**Proteome of human HEK293T cells lacking the complex I assembly factor TIMMDC1**

TIMMDC1 is an assembly factor that helps build the membrane arm of mitochondrial complex I; it is not part of the finished enzyme. A CRISPR/Cas9 knockout clone of HEK293T cells was compared with the parental cells. Both were grown in high-glucose medium with uridine. Patients with TIMMDC1 variants have complex I deficiency.

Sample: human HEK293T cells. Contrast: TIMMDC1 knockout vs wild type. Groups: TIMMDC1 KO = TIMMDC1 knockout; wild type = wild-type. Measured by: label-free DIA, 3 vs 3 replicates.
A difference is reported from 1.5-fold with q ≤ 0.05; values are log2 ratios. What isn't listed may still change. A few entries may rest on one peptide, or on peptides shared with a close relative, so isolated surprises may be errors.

Of 6195 proteins compared, 90 were higher and 119 lower in “TIMMDC1 KO” than in “wild type”.

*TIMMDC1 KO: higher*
- RAB27A, Ras-related protein Rab-27A | +3.3, 2/2 agree
- ALAS1, 5-aminolevulinate synthase, non-specific, mitochondrial | +1.8, 3/3 agree
- NEFM, Neurofilament medium polypeptide | +1.8, 3/3 agree
- PCK2, Phosphoenolpyruvate carboxykinase [GTP], mitochondrial | +1.6, 3/3 agree
- ANXA1, Annexin A1 | +1.5, 3/3 agree
- ABCA3, Phospholipid-transporting ATPase ABCA3 | +1.4, 3/3 agree
- KHDRBS3, KH domain-containing, RNA-binding, signal transduction-associated protein 3 | +1.4, 3/3 agree
- VAMP8, Vesicle-associated membrane protein 8 | +1.3, 3/3 agree
- TMEM177, Transmembrane protein 177 | +1.3, 3/3 agree
- ASAH1, Acid ceramidase | +1.2, 3/3 agree
- ARG2, Arginase-2, mitochondrial | +1.2, 3/3 agree
- TMBIM6, Bax inhibitor 1 | +1.1, 3/3 agree
- NEFL, Neurofilament light polypeptide | +1.1, 3/3 agree
- TLCD1, TLC domain-containing protein 1 | +1.1, 3/3 agree
- GLDC, Glycine dehydrogenase (decarboxylating), mitochondrial | +1.1, 3/3 agree
- CDC42EP1, Cdc42 effector protein 1 | +1.1, 3/3 agree
- OTULINL, Inactive ubiquitin thioesterase OTULINL | +1.1, 3/3 agree
- SELENOH, Selenoprotein H | +1.1, 3/3 agree
- PKP2, Plakophilin-2 | +1.1, 3/3 agree
- DMAC1, Distal membrane-arm assembly complex protein 1 | +1.0, 3/3 agree
- SMTN, Smoothelin | +1.0, 3/3 agree
- CASP10, Caspase-10 | +1.0, 3/3 agree
- SDHAF2, Succinate dehydrogenase assembly factor 2, mitochondrial | +0.9, 3/3 agree
- SELENOF, Selenoprotein F | +0.9, 3/3 agree
- PTGR3, Prostaglandin reductase 3 | +0.9, 3/3 agree
- CLGN, Calmegin | +0.9, 3/3 agree
- SMPDL3B, Acid sphingomyelinase-like phosphodiesterase 3b | +0.9, 3/3 agree
- BCL2, Apoptosis regulator Bcl-2 | +0.9, 3/3 agree
- ASMTL, Probable bifunctional dTTP/UTP pyrophosphatase/methyltransferase protein | +0.8, 3/3 agree
- CARD19, Caspase recruitment domain-containing protein 19 | +0.8, 3/3 agree
- SEC11C, Signal peptidase complex catalytic subunit SEC11C | +0.8, 3/3 agree
- GPT2, Alanine aminotransferase 2 | +0.8, 3/3 agree
- SYNJ2, Synaptojanin-2 | +0.8, 3/3 agree
- SUN2, SUN domain-containing protein 2 | +0.8, 3/3 agree
- SLC1A4, Neutral amino acid transporter A | +0.8, 3/3 agree
- DTNA, Dystrobrevin alpha | +0.8, 3/3 agree
- LMAN1, Protein ERGIC-53 | +0.8, 3/3 agree
- UQCRQ, Cytochrome b-c1 complex subunit 8 | +0.8, 3/3 agree
- CHCHD2, Coiled-coil-helix-coiled-coil-helix domain-containing protein 2 | +0.8, 3/3 agree
- CTH, Cystathionine gamma-lyase | +0.8, 3/3 agree
- ME2, NAD-dependent malic enzyme, mitochondrial | +0.7, 3/3 agree
- HELZ2, 3'-5' exoribonuclease HELZ2 | +0.7, 3/3 agree
- HMGCL, Hydroxymethylglutaryl-CoA lyase, mitochondrial | +0.7, 3/3 agree
- EEF1A2, Elongation factor 1-alpha 2 | +0.7, 3/3 agree
- IVNS1ABP, Influenza virus NS1A-binding protein | +0.7, 3/3 agree
- CDH2, Cadherin-2 | +0.7, 3/3 agree
- ACAA2, 3-ketoacyl-CoA thiolase, mitochondrial | +0.7, 3/3 agree
- GIPC3, PDZ domain-containing protein GIPC3 | +0.7, 3/3 agree
- DGAT1, Diacylglycerol O-acyltransferase 1 | +0.7, 3/3 agree
- N4BP2, NEDD4-binding protein 2 | +0.7, 3/3 agree
- DDHD1, Phospholipase DDHD1 | +0.7, 3/3 agree
- IQCB1, IQ calmodulin-binding motif-containing protein 1 | +0.7, 3/3 agree
- ACADSB, Short/branched chain specific acyl-CoA dehydrogenase, mitochondrial | +0.7, 3/3 agree
- KIF1A, Kinesin-like protein KIF1A | +0.7, 3/3 agree
- CNRIP1, CB1 cannabinoid receptor-interacting protein 1 | +0.7, 3/3 agree
- ARHGEF10, Rho guanine nucleotide exchange factor 10 | +0.7, 3/3 agree
- PBK, Lymphokine-activated killer T-cell-originated protein kinase | +0.7, 3/3 agree
- PODXL, Podocalyxin | +0.7, 3/3 agree
- PDP2, [Pyruvate dehydrogenase [acetyl-transferring]]-phosphatase 2, mitochondrial | +0.7, 3/3 agree
- MOXD1, DBH-like monooxygenase protein 1 | +0.7, 3/3 agree
- ITGA4, Integrin alpha-4 | +0.7, 3/3 agree
- PPP1R14C, Protein phosphatase 1 regulatory subunit 14C | +0.7, 3/3 agree
- COX6C, Cytochrome c oxidase subunit 6C | +0.7, 3/3 agree
- TMX3, Protein disulfide-isomerase TMX3 | +0.7, 3/3 agree
- HMOX1, Heme oxygenase 1 | +0.6, 3/3 agree
- MT-CO1, Cytochrome c oxidase subunit 1 | +0.6, 3/3 agree
- CYB5A, Cytochrome b5 | +0.6, 3/3 agree
- DDAH1, N(G),N(G)-dimethylarginine dimethylaminohydrolase 1 | +0.6, 3/3 agree
- SLC17A5, Sialin | +0.6, 3/3 agree
- NARS1, Asparagine--tRNA ligase, cytoplasmic | +0.6, 3/3 agree
- SLC25A32, Solute carrier family 25 member 32 | +0.6, 3/3 agree
- TMOD1, Tropomodulin-1 | +0.6, 3/3 agree
- ADD2, Beta-adducin | +0.6, 3/3 agree
- CCDC51, Mitochondrial potassium channel | +0.6, 3/3 agree
- HARS2, Histidine--tRNA ligase, mitochondrial | +0.6, 3/3 agree
- NBAS, NBAS subunit of NRZ tethering complex | +0.6, 3/3 agree
- CRAT, Carnitine O-acetyltransferase | +0.6, 3/3 agree
- PNKD, Probable thioesterase PNKD | +0.6, 3/3 agree
- OCLN, Occludin | +0.6, 3/3 agree
- COX7A2L, Cytochrome c oxidase subunit 7A2-like, mitochondrial | +0.6, 3/3 agree
- CTNNB1, Catenin beta-1 | +0.6, 3/3 agree
- COA1, Cytochrome c oxidase assembly factor 1 homolog | +0.6, 3/3 agree
- KIAA1191, Putative monooxygenase p33MONOX | +0.6, 3/3 agree
- NCR3LG1, Natural cytotoxicity triggering receptor 3 ligand 1 | +0.6, 3/3 agree
- CHMP7, Charged multivesicular body protein 7 | +0.6, 3/3 agree
- MTHFD2, Bifunctional methylenetetrahydrofolate dehydrogenase/cyclohydrolase, mitochondrial | +0.6, 3/3 agree
- GGH, Gamma-glutamyl hydrolase | +0.6, 3/3 agree
- ZFAND1, AN1-type zinc finger protein 1 | +0.6, 3/3 agree

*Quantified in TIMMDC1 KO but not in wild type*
- GNAO1, Guanine nucleotide-binding protein G(o) subunit alpha | 3/3 replicates
- EPDR1, Mammalian ependymin-related protein 1 | 3/3 replicates

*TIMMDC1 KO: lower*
- NDUFS5, NADH dehydrogenase [ubiquinone] iron-sulfur protein 5 | -2.2, 2/2 agree
- RPL22L1, Ribosomal protein eL22-like | -1.9, 3/3 agree
- NDUFA10, NADH dehydrogenase [ubiquinone] 1 alpha subcomplex subunit 10, mitochondrial | -1.6, 3/3 agree
- NDUFS1, NADH-ubiquinone oxidoreductase 75 kDa subunit, mitochondrial | -1.6, 3/3 agree
- NDUFB4, NADH dehydrogenase [ubiquinone] 1 beta subcomplex subunit 4 | -1.5, 3/3 agree
- LRCH2, Leucine-rich repeat and calponin homology domain-containing protein 2 | -1.5, 3/3 agree
- NDUFA12, NADH dehydrogenase [ubiquinone] 1 alpha subcomplex subunit 12 | -1.4, 3/3 agree
- NDUFV1, NADH dehydrogenase [ubiquinone] flavoprotein 1, mitochondrial | -1.3, 3/3 agree
- NDUFA13, NADH dehydrogenase [ubiquinone] 1 alpha subcomplex subunit 13 | -1.3, 3/3 agree
- NDUFA9, NADH dehydrogenase [ubiquinone] 1 alpha subcomplex subunit 9, mitochondrial | -1.3, 3/3 agree
- NDUFV3, NADH dehydrogenase [ubiquinone] flavoprotein 3, mitochondrial | -1.3, 3/3 agree
- PCLAF, PCNA-associated factor | -1.3, 3/3 agree
- NDUFV2, NADH dehydrogenase [ubiquinone] flavoprotein 2, mitochondrial | -1.3, 3/3 agree
- HERC1, Probable E3 ubiquitin-protein ligase HERC1 | -1.2, 3/3 agree
- NDUFA2, NADH dehydrogenase [ubiquinone] 1 alpha subcomplex subunit 2 | -1.2, 3/3 agree
- NDUFB8, NADH dehydrogenase [ubiquinone] 1 beta subcomplex subunit 8, mitochondrial | -1.2, 3/3 agree
- TSPAN3, Tetraspanin-3 | -1.2, 3/3 agree
- CMTR2, Cap-specific mRNA (nucleoside-2'-O-)-methyltransferase 2 | -1.2, 3/3 agree
- NDUFC2, NADH dehydrogenase [ubiquinone] 1 subunit C2 | -1.1, 3/3 agree
- DLG3, Disks large homolog 3 | -1.1, 3/3 agree
- NDUFS6, NADH dehydrogenase [ubiquinone] iron-sulfur protein 6, mitochondrial | -1.1, 2/2 agree
- TSPAN6, Tetraspanin-6 | -1.1, 3/3 agree
- KPNA5, Importin subunit alpha-6 | -1.1, 3/3 agree
- HMGCS1, Hydroxymethylglutaryl-CoA synthase, cytoplasmic | -1.1, 3/3 agree
- SLC1A3, Excitatory amino acid transporter 1 | -1.0, 3/3 agree
- EIF4EBP2, Eukaryotic translation initiation factor 4E-binding protein 2 | -1.0, 3/3 agree
- ANXA2, Annexin A2 | -1.0, 3/3 agree
- CD63, CD63 antigen | -1.0, 3/3 agree
- NDFIP1, NEDD4 family-interacting protein 1 | -1.0, 3/3 agree
- SCD, Stearoyl-CoA desaturase | -1.0, 3/3 agree
- SCARF2, Scavenger receptor class F member 2 | -1.0, 2/2 agree
- AP5B1, AP-5 complex subunit beta-1 | -1.0, 3/3 agree
- DDB2, DNA damage-binding protein 2 | -0.9, 3/3 agree
- KBTBD6, Kelch repeat and BTB domain-containing protein 6 | -0.9, 3/3 agree
- MGST2, Microsomal glutathione S-transferase 2 | -0.9, 3/3 agree
- DUT, Deoxyuridine 5'-triphosphate nucleotidohydrolase, mitochondrial | -0.9, 3/3 agree
- RRM1, Ribonucleoside-diphosphate reductase large subunit | -0.9, 3/3 agree
- USP8, Ubiquitin carboxyl-terminal hydrolase 8 | -0.9, 3/3 agree
- CA2, Carbonic anhydrase 2 | -0.9, 3/3 agree
- PPIB, Peptidyl-prolyl cis-trans isomerase B | -0.9, 3/3 agree
- TTYH3, Protein tweety homolog 3 | -0.9, 3/3 agree
- IREB2, Iron-responsive element-binding protein 2 | -0.8, 3/3 agree
- MT-ND2, NADH-ubiquinone oxidoreductase chain 2 | -0.8, 3/3 agree
- SORD, Sorbitol dehydrogenase | -0.8, 3/3 agree
- L1RE1, LINE-1 retrotransposable element ORF1 protein | -0.8, 3/3 agree
- RPL37A, Large ribosomal subunit protein eL43 | -0.8, 3/3 agree
- ZBTB33, Transcriptional regulator Kaiso | -0.8, 3/3 agree
- SPART, Spartin | -0.8, 3/3 agree
- NDUFB9, NADH dehydrogenase [ubiquinone] 1 beta subcomplex subunit 9 | -0.8, 3/3 agree
- INTS6, Integrator complex subunit 6 | -0.8, 3/3 agree
- FBXO17, F-box only protein 17 | -0.8, 3/3 agree
- SEPTIN6, Septin-6 | -0.8, 3/3 agree
- FBXO4, F-box only protein 4 | -0.8, 3/3 agree
- SEC14L1, SEC14-like protein 1 | -0.8, 2/2 agree
- ZFAND6, AN1-type zinc finger protein 6 | -0.8, 3/3 agree
- MT-ND5, NADH-ubiquinone oxidoreductase chain 5 | -0.8, 3/3 agree
- PSMF1, Proteasome inhibitor PI31 subunit | -0.8, 3/3 agree
- RPLP1, Large ribosomal subunit protein P1 | -0.8, 3/3 agree
- ZDHHC20, Palmitoyltransferase ZDHHC20 | -0.8, 2/2 agree
- ROBO1, Roundabout homolog 1 | -0.8, 3/3 agree
- AMOT, Angiomotin | -0.8, 3/3 agree
- NDUFA11, NADH dehydrogenase [ubiquinone] 1 alpha subcomplex subunit 11 | -0.8, 3/3 agree
- FBXO22, F-box only protein 22 | -0.7, 3/3 agree
- RIOK2, Serine/threonine-protein kinase RIO2 | -0.7, 3/3 agree
- INA, Alpha-internexin | -0.7, 3/3 agree
- NDUFB7, NADH dehydrogenase [ubiquinone] 1 beta subcomplex subunit 7 | -0.7, 3/3 agree
- RFTN1, Raftlin | -0.7, 3/3 agree
- EPB41L2, Band 4.1-like protein 2 | -0.7, 3/3 agree
- RPS27L, Ribosomal protein eS27-like | -0.7, 3/3 agree
- COPS7A, COP9 signalosome complex subunit 7a | -0.7, 3/3 agree
- TPT1, Translationally-controlled tumor protein | -0.7, 3/3 agree
- SLC38A2, Sodium-coupled neutral amino acid symporter 2 | -0.7, 3/3 agree
- XPO4, Exportin-4 | -0.7, 3/3 agree
- NDUFA6, NADH dehydrogenase [ubiquinone] 1 alpha subcomplex subunit 6 | -0.7, 3/3 agree
- GJA1, Gap junction alpha-1 protein | -0.7, 2/2 agree
- COPS2, COP9 signalosome complex subunit 2 | -0.7, 3/3 agree
- SACS, Sacsin | -0.7, 3/3 agree
- SUGT1, Protein SGT1 homolog | -0.7, 3/3 agree
- ALG13, UDP-N-acetylglucosamine transferase subunit ALG13 | -0.7, 3/3 agree
- CDK8, Cyclin-dependent kinase 8 | -0.7, 3/3 agree
- SURF4, Surfeit locus protein 4 | -0.7, 3/3 agree
- TTC33, Tetratricopeptide repeat protein 33 | -0.7, 3/3 agree
- KIF7, Kinesin-like protein KIF7 | -0.7, 3/3 agree
- FAR1, Fatty acyl-CoA reductase 1 | -0.7, 3/3 agree
- G6PD, Glucose-6-phosphate 1-dehydrogenase | -0.7, 3/3 agree
- EIF3J, Eukaryotic translation initiation factor 3 subunit J | -0.6, 3/3 agree
- LSS, Lanosterol synthase | -0.6, 3/3 agree
- KGD4, Alpha-ketoglutarate dehydrogenase component 4 | -0.6, 3/3 agree
- RNF167, E3 ubiquitin-protein ligase RNF167 | -0.6, 3/3 agree
- NUDT15, Nucleotide triphosphate diphosphatase NUDT15 | -0.6, 3/3 agree
- FKBP1A, Peptidyl-prolyl cis-trans isomerase FKBP1A | -0.6, 3/3 agree
- NME4, Nucleoside diphosphate kinase, mitochondrial | -0.6, 3/3 agree
- TSR2, Pre-rRNA-processing protein TSR2 homolog | -0.6, 3/3 agree
- UNC45A, Protein unc-45 homolog A | -0.6, 3/3 agree
- BNIP2, BCL2/adenovirus E1B 19 kDa protein-interacting protein 2 | -0.6, 3/3 agree
- ATP7B, Copper-transporting ATPase 2 | -0.6, 3/3 agree
- RAP2C, Ras-related protein Rap-2c | -0.6, 3/3 agree
- VAV2, Guanine nucleotide exchange factor VAV2 | -0.6, 3/3 agree
- FAM120C, Constitutive coactivator of PPAR-gamma-like protein 2 | -0.6, 2/2 agree
- PLS3, Plastin-3 | -0.6, 3/3 agree
- GNL3L, Guanine nucleotide-binding protein-like 3-like protein | -0.6, 3/3 agree
- H1-4, Histone H1.4 | -0.6, 3/3 agree
- PRR3, Proline-rich protein 3 | -0.6, 3/3 agree
- CHKA, Choline kinase alpha | -0.6, 3/3 agree
- LDLR, Low-density lipoprotein receptor | -0.6, 3/3 agree
- CAPRIN1, Caprin-1 | -0.6, 3/3 agree
- VWA8, von Willebrand factor A domain-containing protein 8 | -0.6, 3/3 agree
- NSDHL, Sterol-4-alpha-carboxylate 3-dehydrogenase, decarboxylating | -0.6, 3/3 agree
- MTHFS, 5-formyltetrahydrofolate cyclo-ligase | -0.6, 3/3 agree
- RABL6, Rab-like protein 6 | -0.6, 3/3 agree
- NT5DC1, 5'-nucleotidase domain-containing protein 1 | -0.6, 3/3 agree
- ETNK1, Ethanolamine kinase 1 | -0.6, 3/3 agree
- HNRNPH2, Heterogeneous nuclear ribonucleoprotein H2 | -0.6, 3/3 agree
- ARV1, Protein ARV1 | -0.6, 3/3 agree
- S100A10, Protein S100-A10 | -0.6, 3/3 agree

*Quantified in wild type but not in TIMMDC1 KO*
- MT-ND1, NADH-ubiquinone oxidoreductase chain 1 | 3/3 replicates
- NDUFS4, NADH dehydrogenase [ubiquinone] iron-sulfur protein 4, mitochondrial | 3/3 replicates
- RAD1, Cell cycle checkpoint protein RAD1 | 3/3 replicates
- TIMMDC1, Complex I assembly factor TIMMDC1, mitochondrial | 3/3 replicates

Complex I subunits from both arms decrease, among them NDUFS5, NDUFA10, NDUFS1 and NDUFB4, and MT-ND1 and NDUFS4 are not detected in the knockout. The membrane-arm assembly factor DMAC1 rises about twofold. Changes in neuronal proteins such as the neurofilaments NEFM and NEFL, and in RAB27A, have no obvious link to complex I and may come from variation between clones.